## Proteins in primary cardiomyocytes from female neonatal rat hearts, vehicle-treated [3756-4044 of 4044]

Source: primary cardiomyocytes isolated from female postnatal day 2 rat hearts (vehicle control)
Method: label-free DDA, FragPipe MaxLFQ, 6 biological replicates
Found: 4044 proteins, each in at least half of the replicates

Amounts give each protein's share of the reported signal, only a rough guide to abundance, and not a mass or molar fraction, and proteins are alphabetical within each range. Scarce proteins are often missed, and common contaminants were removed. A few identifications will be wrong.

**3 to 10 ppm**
Aaas; Abcf3; Abhd4; Ace; Adnp; Afap1; Aftph; Agpat5; Ak4; Akap6; Aldh1l2_predicted; Amacr; Aprin_predicted; Atrn; Bcl10.
Birc6; Bltp3b; Borcs8; Bysl; C13h1orf21; C2h1orf52; Cacul1; Car2; Casp7; Cby1; Ccndbp1; Cdk5; Cdkn1b; Cert1; Cetn2.
Champ1; Chm; Ciz1; Coa8; Coasy; Cobll1_predicted; Cpne1; Crlf3; Csk; Ctdp1; Ctnna3; Cyp1b1; Daxx; Ddx47; Dhrs7b.
Dmap1; Dyrk1a; Eefsec; Ehbp1_predicted; Elac2; Exosc4_predicted; Fam241a; Far1; Fdxr; Fkbp1b; Flt4; Foxp1; Fuca2; Golga1; Gpatch11.
Gsk3a; Gusb; Hsd11b1; Iba57; Id1; Ifnar2; Ifngr1; Il1rap; Inppl1; Ints12; Iqsec1; Ireb2; Irf2bp1; Isoc2b; Itm2b.
Jak1; Kiaa0319l; Krt42; Kyat1; Lama2; Larp1b; Lcmt1; LOC289786; Lrp10; Lsr; Lyn; Map4k5; Med4; Mfn1; MGC93997.
Mier1; Mipep; Mospd1; Mrpl16; Mrps24; Mtarc2; Mtr; Mul1; Myo1e; Nab1; Nabp2; Naglu; Ncald; Ncs1; Nhsl1.
Nifk; Nlrx1; Nme3; Nop14; Nrbp2; Nubpl_predicted; Nudt11; Nudt16; Nup160; Nup188; Nup42; Osmr; Oxnad1; Pacc1; Pde12.
Pex5; Pgs1; Phlda3; Pla2g4a; Plcb4; Plcd3_predicted; Plrg1; Pmvk; Pnkp; Polr3d; Ppp1r14a; Ppp1r3d; Prc1; Prpf40b; Psmd10.
Pum2; Qng1; Rab27b; Rab30; Rabl3; Raver1; Rbbp6; Rbm15; Rbm7; rCG_20303; rCG_23015; rCG_26335; rCG_26982; rCG_30171; rCG_30240.
rCG_30275; rCG_30555; rCG_31815; rCG_32171; rCG_33769; rCG_34180; rCG_39258; rCG_45486; rCG_51726; rCG_53734; rCG_54201; rCG_55757; rCG_58022; rCG_61611; rCG_62303.
rCG_62471; rCG_62600; Rdh13; Recql; Rela; Retreg3; RGD1311756_predicted; Rnaseh2a; Rpp25; Rps19bp1; S100a9; Samd14; Septin10; Setd6; Sfn.
Shc1; Sirt3; Skic2; Slc39a10; Spin1; Sqor; Ssbp3; St3gal5; Stambp; Stat6_predicted; Stau2; Tax1bp1; Tbc1d10a; Tbc1d9b; Tcirg1.
Tegt; Terf2ip; Tgfbi; Them4; Thoc3; Timmdc1; Tkfc; Tmed8; Tnfaip8; Tnpo2; Tnpo3; Tp53rka; Trim26; Trio; Trip4.
Trmt1; Trmu; Tsen34; Tsr1; Ttyh3; Ube2s; Upf3b; Usp39; Vamp1; Vasn; Vipas39; Vps33b; Xrcc4; Xrcc6; Ythdf1.
Zc3h7b; Zeb1; Zfp36l1; Zhx2; Zmat2; Zng1a.

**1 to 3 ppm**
Aida; Ankrd49; Arl2bp; Bag4; Caskin2; Cdkn2c; Cep131; Colec12; Cwf19l1; Dcun1d3; Dido1; Dip2c; Ephx1; Exoc8; Fam234b; Fbxo4; Ggcx; Kdm3b.
Lmod1; Mdc1; Mepce; Mettl13; Mgat2; Mtor; Pacs1; Phf14; Pno1; Ppp1r3a; Prag1; Ptn; Pygl; Rab3a; Rbm16; rCG_24113; rCG_30565; rCG_37035.
rCG_61319; rCG_62371; RGD1309387; RGD1564431_predicted; Serpine2; Slc2a3; Stn1; Taok1; Tmem132a; Tor1a; Trim56; Tubb4a; Ublcp1; Vps18; Vps33a; Washc4; Zc3hav1; Zfhx1b.
Zfml_predicted; Zmynd8.

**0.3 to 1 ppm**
Arhgap24; rCG_56070.